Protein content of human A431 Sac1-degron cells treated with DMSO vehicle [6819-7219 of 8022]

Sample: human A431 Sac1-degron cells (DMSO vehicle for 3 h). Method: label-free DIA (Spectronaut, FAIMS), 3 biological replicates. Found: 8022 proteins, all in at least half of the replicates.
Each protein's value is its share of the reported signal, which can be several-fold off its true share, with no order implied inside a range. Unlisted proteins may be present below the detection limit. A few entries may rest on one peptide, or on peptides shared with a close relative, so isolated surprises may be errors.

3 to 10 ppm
ATP-binding cassette sub-family C member 11 (ABCC11); A disintegrin and metalloproteinase with thrombospondin motifs 2 (ADAMTS2); Adenylate cyclase type 7 (ADCY7); Adenylate cyclase type 9 (ADCY9); Adhesion G protein-coupled receptor A3 (ADGRA3); Beta-arrestin-1 (ARRB1); BCAS3 microtubule associated cell migration factor (BCAS3); Bridge-like lipid transfer protein family member 3B (BLTP3B); Zinc finger protein basonuclin-1 (BNC1); Mitochondrial protein C2orf69 (C2orf69); UPF0489 protein C5orf22 (C5orf22); Adenylyl cyclase-associated protein 2 (CAP2); Coiled-coil domain-containing protein 9 (CCDC9); Serine/threonine-protein kinase MRCK gamma (CDC42BPG); Cell division cycle 7-related protein kinase (CDC7); Clusterin-associated protein 1 (CLUAP1); CCR4-NOT transcription complex subunit 6-like (CNOT6L); Collectin-10 (COLEC10); CREB-regulated transcription coactivator 3 (CRTC3).
Cullin-9 (CUL9); DDB1- and CUL4-associated factor 10 (DCAF10); DDB1- and CUL4-associated factor 11 (DCAF11); Integral membrane protein DGCR2/IDD (DGCR2); Diacylglycerol kinase epsilon (DGKE); Disks large-associated protein 5 (DLGAP5); DnaJ homolog subfamily C member 14 (DNAJC14); Deoxyribonuclease-1-like 1 (DNASE1L1); Probable C-mannosyltransferase DPY19L4 (DPY19L4); Dysbindin (DTNBP1); Transcription factor E2F5 (E2F5); Early growth response protein 1 (EGR1); Engulfment and cell motility protein 3 (ELMO3); Very long chain fatty acid elongase 1 (ELOVL1); Enhancer of polycomb homolog 1 (EPC1); Ethanolamine kinase 1 (ETNK1); Ecotropic viral integration site 5 protein homolog (EVI5); Exonuclease 1 (EXO1); Protein FAM177A1 (FAM177A1).
Uncharacterized protein FAM241A (FAM241A); F-box/LRR-repeat protein 15 (FBXL15); FYVE, RhoGEF and PH domain-containing protein 3 (FGD3); Fibroblast growth factor receptor-like 1 (FGFRL1); FH1/FH2 domain-containing protein 1 (FHOD1); Glutamate decarboxylase 1 (GAD1); GDP-D-glucose phosphorylase 1 (GDPGP1); DNA replication complex GINS protein PSF1 (GINS1); DNA replication complex GINS protein PSF2 (GINS2); General transcription factor 3C polypeptide 6 (GTF3C6); Homeobox protein Hox-C13 (HOXC13); Interferon-induced helicase C domain-containing protein 1 (IFIH1); Chromatin-remodeling ATPase INO80 (INO80); Inositol polyphosphate 4-phosphatase type II (INPP4B); Inositol 1,4,5-trisphosphate-gated calcium channel ITPR2 (ITPR2); Histone acetyltransferase KAT2A (KAT2A); Krueppel-like factor 10 (KLF10); Kallikrein-8 (KLK8); LIM domain kinase 1 (LIMK1).
Protein lin-9 homolog (LIN9); Mucosa-associated lymphoid tissue lymphoma translocation protein 1 (MALT1); Protein MANBAL (MANBAL); Mitogen-activated protein kinase kinase kinase 1 (MAP3K1); Mitogen-activated protein kinase kinase kinase 4 (MAP3K4); Mitogen-activated protein kinase 9 (MAPK9); E3 ubiquitin-protein ligase MARCHF6 (MARCHF6); DNA helicase MCM8 (MCM8); E3 ubiquitin-protein ligase Mdm2 (MDM2); Methionine aminopeptidase 1D, mitochondrial (METAP1D); MIF4G domain-containing protein (MIF4GD); Motile sperm domain-containing protein 2 (MOSPD2); Large ribosomal subunit protein mL51 (MRPL51); Myogenesis-regulating glycosidase (MYORG); Ribosome quality control complex subunit NEMF (NEMF); NELL2-interacting cell ontogeny regulator 1 (NICOL1); NACHT, LRR and PYD domains-containing protein 5 (NLRP5); 5'-nucleotidase domain-containing protein 2 (NT5DC2); Oxysterol-binding protein 2 (OSBP2).
Peroxisome assembly protein 26 (PEX26); Phosphatidylinositol 4-phosphate 3-kinase C2 domain-containing subunit beta (PIK3C2B); Phosphatidylinositol 3-kinase regulatory subunit gamma (PIK3R3); Protection of telomeres protein 1 (POT1); Protein phosphatase 1 regulatory subunit 37 (PPP1R37); Calcineurin subunit B type 1 (PPP3R1); Pre-mRNA-processing factor 40 homolog B (PRPF40B); Phosphatidylinositol 3,4,5-trisphosphate 3-phosphatase and dual-specificity protein phosphatase PTEN (PTEN); Retinoic acid receptor gamma (RARG); RNA-binding protein with multiple splicing (RBPMS); RAB11-binding protein RELCH (RELCH); DNA-binding protein RFXANK (RFXANK); Serine/threonine-protein kinase RIO3 (RIOK3); Ribonuclease H2 subunit B (RNASEH2B); E3 ubiquitin-protein ligase RNF13 (RNF13); E3 ubiquitin-protein ligase RNF168 (RNF168); E3 ubiquitin-protein ligase RNF25 (RNF25); Retinitis pigmentosa 9 protein (RP9); Secernin-3 (SCRN3).
Epimerase family protein SDR39U1 (SDR39U1); Septin-12 (SEPTIN12); Organic cation/carnitine transporter 2 (SLC22A5); Sodium/myo-inositol cotransporter (SLC5A3); Sphingomyelin phosphodiesterase (SMPD1); snRNA-activating protein complex subunit 3 (SNAPC3); U11/U12 small nuclear ribonucleoprotein 48 kDa protein (SNRNP48); Spastin (SPAST); Somatostatin receptor type 3 (SSTR3); TATA box-binding protein-associated factor RNA polymerase I subunit A (TAF1A); Deoxyribonuclease TATDN3 (TATDN3); Protransforming growth factor alpha (TGFA); Transmembrane protein 135 (TMEM135); Transmembrane protein 237 (TMEM237); Transmembrane protein 35B (TMEM35B); Transmembrane protein 62 (TMEM62); Thiopurine S-methyltransferase (TPMT); Trafficking protein particle complex subunit 11 (TRAPPC11); Tribbles homolog 3 (TRIB3).
Pre-rRNA-processing protein TSR2 homolog (TSR2); Tyrosine-protein kinase receptor TYRO3 (TYRO3); Ubiquitin-associated protein 1 (UBAP1); Ubiquitin-protein ligase E3B (UBE3B); U6 snRNA phosphodiesterase 1 (USB1); Vam6/Vps39-like protein (VPS39); WAP four-disulfide core domain protein 2 (WFDC2); Wolframin (WFS1); Bifunctional 3'-5' exonuclease/ATP-dependent helicase WRN (WRN); Solute carrier family 53 member 1 (XPR1); Zinc finger and BTB domain-containing protein 2 (ZBTB2); Zinc finger CCHC domain-containing protein 10 (ZCCHC10); DBF4-type zinc finger-containing protein 2 (ZDBF2); Abscission/NoCut checkpoint regulator (ZFYVE19); Zinc finger protein 286A (ZNF286A); Zinc finger protein 330 (ZNF330); Zinc finger protein 581 (ZNF581); Protein zyg-11 homolog B (ZYG11B).

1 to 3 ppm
Alpha/beta hydrolase domain-containing protein 17C (ABHD17C); Protein ABHD18 (ABHD18); Activin receptor type-2A (ACVR2A); Aftiphilin (AFTPH); Alpha-ketoglutarate-dependent dioxygenase alkB homolog 4 (ALKBH4); Ankyrin repeat domain-containing protein 11 (ANKRD11); Adenine nucleotide translocase lysine N-methyltransferase (ANTKMT); AP-1 complex-associated regulatory protein (AP1AR); AP-3 complex subunit sigma-2 (AP3S2); AP-4 complex subunit beta-1 (AP4B1); DNA-(apurinic or apyrimidinic site) endonuclease 2 (APEX2); Apoptosis-resistant E3 ubiquitin protein ligase 1 (AREL1); AT-rich interactive domain-containing protein 4A (ARID4A); AT-rich interactive domain-containing protein 5B (ARID5B); ADP-ribosylation factor-like protein 4C (ARL4C); ADP-ribosylation factor-like protein 6 (ARL6); Damage-control phosphatase ARMT1 (ARMT1); Ankyrin repeat and SOCS box protein 6 (ASB6); Histone-lysine N-methyltransferase ASH1L (ASH1L); ATPase family AAA domain-containing protein 2B (ATAD2B); Autophagy-related protein 2 homolog A (ATG2A); Bcl-2-like protein 11 (BCL2L11); B-cell lymphoma 3 protein (BCL3).
BET1 homolog (BET1); Bridge-like lipid transfer protein family member 1 (BLTP1); Breast cancer type 2 susceptibility protein (BRCA2); Uncharacterized protein C15orf39 (C15orf39); Uncharacterized protein C17orf78 (C17orf78); UPF0729 protein C18orf32 (C18orf32); Uncharacterized protein C19orf47 (C19orf47); Uncharacterized protein C1orf122 (C1orf122); Uncharacterized protein C9orf85 (C9orf85); Carbonic anhydrase 9 (CA9); Calpain-12 (CAPN12); Protein CBFA2T2 (CBFA2T2); Coiled-coil domain-containing protein 126 (CCDC126); Coiled-coil domain-containing protein 18 (CCDC18); Coiled-coil domain-containing protein 190 (CCDC190); Coiled-coil domain-containing protein 85B (CCDC85B); Coiled-coil domain-containing protein 90B, mitochondrial (CCDC90B); Coiled-coil alpha-helical rod protein 1 (CCHCR1); Cyclin-Q (CCNQ); M-phase inducer phosphatase 3 (CDC25C); Hsp90 co-chaperone Cdc37-like 1 (CDC37L1); Cyclin-dependent kinase 8 (CDK8); Cyclin-dependent kinase inhibitor 1B (CDKN1B).
Centromere protein X (CENPX); Centrosomal protein of 152 kDa (CEP152); Cytosolic iron-sulfur assembly component 3 (CIAO3); Cbp/p300-interacting transactivator 2 (CITED2); H(+)/Cl(-) exchange transporter 6 (CLCN6); Protein CLEC16A (CLEC16A); Dual specificity protein kinase CLK1 (CLK1); Contactin-associated protein-like 3B (CNTNAP3B); Collagen alpha-1(VI) chain (COL6A1); E3 ubiquitin-protein ligase COP1 (COP1); Copine-8 (CPNE8); Cystatin-A (CSTA); Cytohesin-1 (CYTH1); Probable ATP-dependent RNA helicase DHX40 (DHX40); Disks large homolog 3 (DLG3); Dematin (DMTN); DnaJ homolog subfamily B member 14 (DNAJB14); DnaJ homolog subfamily C member 17 (DNAJC17); DNA (cytosine-5)-methyltransferase 3A (DNMT3A); Protein downstream neighbor of Son (DONSON); 2-(3-amino-3-carboxypropyl)histidine synthase subunit 2 (DPH2); Diphthine methyltransferase (DPH7); Transcription factor E2F6 (E2F6).
Very long chain fatty acid elongase 5 (ELOVL5); Elongator complex protein 5 (ELP5); DNA excision repair protein ERCC-8 (ERCC8); Fanconi anemia core complex-associated protein 100 (FAAP100); Protein FAM204A (FAM204A); Protein FAM234B (FAM234B); Protein FAM76A (FAM76A); F-box/LRR-repeat protein 17 (FBXL17); F-box only protein 2 (FBXO2); F-box only protein 3 (FBXO3); Formin-like protein 3 (FMNL3); Galactoside alpha-(1,2)-fucosyltransferase 1 (FUT1); FXYD domain-containing ion transport regulator 5 (FXYD5); Polypeptide N-acetylgalactosaminyltransferase 12 (GALNT12); Gametogenetin-binding protein 2 (GGNBP2); Growth hormone receptor (GHR); GEM-interacting protein (GMIP); Guanine nucleotide-binding protein subunit beta-5 (GNB5); GON-4-like protein (GON4L); RAB6-interacting golgin (GORAB); G patch domain and ankyrin repeat-containing protein 1 (GPANK1); Glutathione peroxidase 2 (GPX2); GRAM domain-containing protein 2B (GRAMD2B).
Grainyhead-like protein 1 homolog (GRHL1); Transcription initiation factor IIA subunit 1 (GTF2A1); GDNF-inducible zinc finger protein 1 (GZF1); Intracellular hyaluronan-binding protein 4 (HABP4); 3'-5' exoribonuclease HELZ2 (HELZ2); Probable E3 ubiquitin-protein ligase HERC6 (HERC6); Biotin--protein ligase (HLCS); Homeobox and leucine zipper protein Homez (HOMEZ); Protein Hook homolog 3 (HOOK3); Heparanase (HPSE); Homologous recombination OB-fold protein (HROB); Heparan sulfate glucosamine 3-O-sulfotransferase 1 (HS3ST1); Intraflagellar transport protein 20 homolog (IFT20); Protein IMPACT (IMPACT); INO80 complex subunit C (INO80C); Type II inositol 1,4,5-trisphosphate 5-phosphatase (INPP5B); Inositol-pentakisphosphate 2-kinase (IPPK); Inositol-3-phosphate synthase 1 (ISYNA1); Integrin beta-6 (ITGB6); Integral membrane protein 2C (ITM2C); Protein jagged-2 (JAG2); Protein jagunal homolog 1 (JAGN1); Kelch repeat and BTB domain-containing protein 4 (KBTBD4).
Lysine-specific histone demethylase 2 (KDM1B); Lysine-specific demethylase 4B (KDM4B); Protein KHNYN (KHNYN); Uncharacterized protein KIAA0930 (KIAA0930); Kit ligand (KITLG); Histone-lysine N-methyltransferase 2C (KMT2C); N-lysine methyltransferase KMT5A (KMT5A); Protein lin-37 homolog (LIN37); Lipase member H (LIPH); Lysosomal cobalamin transport escort protein LMBD1 (LMBRD1); LIM domain transcription factor LMO4 (LMO4); Leucine-rich repeat-containing protein 42 (LRRC42); MAP kinase-activating death domain protein (MADD); Repressor of RNA polymerase III transcription MAF1 homolog (MAF1); Membrane-associated guanylate kinase, WW and PDZ domain-containing protein 1 (MAGI1); Methylmalonyl-CoA epimerase, mitochondrial (MCEE); Midkine (MDK); Mediator of RNA polymerase II transcription subunit 7 (MED7); Protein N-lysine methyltransferase METTL21A (METTL21A); MHC class I polypeptide-related sequence B (MICB); Mitoguardin 2 (MIGA2); MIT domain-containing protein 1 (MITD1); Max-like protein X (MLX).
Molybdopterin synthase catalytic subunit (MOCS2); Maestro heat-like repeat-containing protein family member 1 (MROH1); Myb/SANT-like DNA-binding domain-containing protein 7 (MSANTD7); Phosphatidylinositol-3,5-bisphosphate 3-phosphatase MTMR3 (MTMR3); Phosphatidylinositol-3,5-bisphosphate 3-phosphatase MTMR6 (MTMR6); Mucin-4 (MUC4); Structure-specific endonuclease subunit MUS81 (MUS81); Myb-related protein B (MYBL2); Myocardial zonula adherens protein (MYZAP); N-acyl-phosphatidylethanolamine-hydrolyzing phospholipase D (NAPEPLD); Arylamine N-acetyltransferase 1 (NAT1); Neurobeachin-like protein 2 (NBEAL2); Cytoplasmic protein NCK2 (NCK2); NADPH-dependent diflavin oxidoreductase 1 (NDOR1); Bifunctional heparan sulfate N-deacetylase/N-sulfotransferase 1 (NDST1); E3 ubiquitin-protein ligase NEURL1B (NEURL1B); NFATC2-interacting protein (NFATC2IP); Olfactomedin-like protein 2B (OLFML2B); OTU domain-containing protein 5 (OTUD5); Platelet-activating factor acetylhydrolase 2, cytoplasmic (PAFAH2); Protein mono-ADP-ribosyltransferase PARP10 (PARP10); Beta-parvin (PARVB); PAS domain-containing serine/threonine-protein kinase (PASK).
Sesquipedalian-1 (PHETA1); PHD finger protein 20 (PHF20); PHD finger protein 21A (PHF21A); Phosphorylase b kinase regulatory subunit alpha, liver isoform (PHKA2); Phosphorylase b kinase regulatory subunit beta (PHKB); Polymeric immunoglobulin receptor (PIGR); Membrane-associated phosphatidylinositol transfer protein 1 (PITPNM1); Platelet-activating factor acetylhydrolase (PLA2G7); Pleckstrin-2 (PLEK2); Pleckstrin homology domain-containing family A member 8 (PLEKHA8); Pleckstrin homology domain-containing family F member 1 (PLEKHF1); Plexin-A2 (PLXNA2); Calcium-independent phospholipase A2-gamma (PNPLA8); Centrosomal protein POC5 (POC5); DNA polymerase theta (POLQ); Inositol hexakisphosphate and diphosphoinositol-pentakisphosphate kinase 2 (PPIP5K2/PPIP5K1); E3 ubiquitin-protein ligase PPP1R11 (PPP1R11); Protein phosphatase 1 regulatory subunit 16A (PPP1R16A); PR domain zinc finger protein 2 (PRDM2); PRELI domain-containing protein 1, mitochondrial (PRELID1); 5'-AMP-activated protein kinase subunit beta-2 (PRKAB2); PH and SEC7 domain-containing protein 3 (PSD3); Homologous-pairing protein 2 homolog (PSMC3IP).
Prostate tumor-overexpressed gene 1 protein (PTOV1); PWWP domain-containing protein 2A (PWWP2A); Ras-related protein Rab-31 (RAB31); Geranylgeranyl transferase type-2 subunit alpha (RABGGTA); Helicase ARIP4 (RAD54L2); Cell cycle checkpoint control protein RAD9A (RAD9A); Ral GTPase-activating protein subunit alpha-2 (RALGAPA2); Ran guanine nucleotide release factor (RANGRF); Retinol-binding protein 1 (RBP1); Roquin-1 (RC3H1); RELT-like protein 1 (RELL1); Reticulophagy regulator 2 (RETREG2); Ribonuclease P protein subunit p40 (RPP40); Radical S-adenosyl methionine domain-containing protein 1, mitochondrial (RSAD1); Protein S100-A12 (S100A12); Spindle assembly abnormal protein 6 homolog (SASS6); SAYSvFN domain-containing protein 1 (SAYSD1); Protein strawberry notch homolog 2 (SBNO2); Serologically defined colon cancer antigen 8 (SDCCAG8); Protein sel-1 homolog 3 (SEL1L3); Semaphorin-3B (SEMA3B); Semaphorin-4D (SEMA4D); Apoptosis regulatory protein Siva (SIVA1).
Homeobox protein SIX4 (SIX4); Spindle and kinetochore-associated protein 2 (SKA2); Long-chain fatty acid transport protein 1 (SLC27A1); Proton-coupled zinc antiporter SLC30A5 (SLC30A5); Zinc transporter ZIP11 (SLC39A11); Solute carrier organic anion transporter family member 3A1 (SLCO3A1); Antileukoproteinase (SLPI); Transcription factor Sp3 (SP3); Spermatogenesis-associated protein 33 (SPATA33); Protein sprouty homolog 4 (SPRY4); Sterol regulatory element-binding protein 1 (SREBF1); StAR-related lipid transfer protein 4 (STARD4); Serine/threonine-protein kinase STK11 (STK11); Receptor for retinol uptake STRA6 (STRA6); TATA box-binding protein-associated factor RNA polymerase I subunit B (TAF1B); Transport and Golgi organization protein 6 homolog (TANGO6); Tapasin-related protein (TAPBPL); Tubulin-specific chaperone cofactor E-like protein (TBCEL); Transcription elongation factor A protein-like 3 (TCEAL3); Telomeric repeat-binding factor 1 (TERF1); Transcription factor E3 (TFE3); TGF-beta receptor type-1 (TGFBR1); TERF1-interacting nuclear factor 2 (TINF2).
TLC domain-containing protein 4 (TLCD4); Transmembrane protein 19 (TMEM19); Transmembrane protein 248 (TMEM248); Transmembrane protein 39B (TMEM39B); Mitochondrial import receptor subunit TOM7 homolog (TOMM7); E3 ubiquitin ligase TRAF3IP2 (TRAF3IP2); Tripartite motif-containing protein 14 (TRIM14); Tripartite motif-containing protein 59 (TRIM59); Probable E3 ubiquitin-protein ligase TRIML2 (TRIML2); tRNA methyltransferase 10 homolog A (TRMT10A); Tsukushi (TSKU); Testis-specific Y-encoded-like protein 2 (TSPYL2); Tubulin beta-1 chain (TUBB1); Non-receptor tyrosine-protein kinase TYK2 (TYK2); tRNA wybutosine-synthesizing protein 5 (TYW5); Ubiquitin-like modifier-activating enzyme 5 (UBA5); Polyubiquitin-B (UBB/UBC); E3 ubiquitin-protein ligase UBR3 (UBR3); UBX domain-containing protein 8 (UBXN8); Ceramide glucosyltransferase (UGCG); Regulator of nonsense transcripts 3A (UPF3A); Uracil phosphoribosyltransferase homolog (UPRT); Ubiquitin carboxyl-terminal hydrolase 20 (USP20).
Ubiquitin carboxyl-terminal hydrolase 30 (USP30); Vacuolar protein sorting-associated protein 26C (VPS26C); Syndetin (VPS50); V-type immunoglobulin domain-containing suppressor of T-cell activation (VSIR); WD repeat-containing protein 19 (WDR19); WD repeat-containing protein 47 (WDR47); PAT complex subunit Asterix (WDR83OS); Zinc finger and BTB domain-containing protein 1 (ZBTB1); Zinc finger and BTB domain-containing protein 14 (ZBTB14); Zinc finger CCCH domain-containing protein 10 (ZC3H10); Zinc finger CCCH-type antiviral protein 1-like (ZC3HAV1L); Zinc finger protein 277 (ZNF277); Zinc finger protein 317 (ZNF317); Zinc finger protein 48 (ZNF48); Zinc finger and SCAN domain-containing protein 31 (ZSCAN31); Zinc finger protein ZXDC (ZXDC).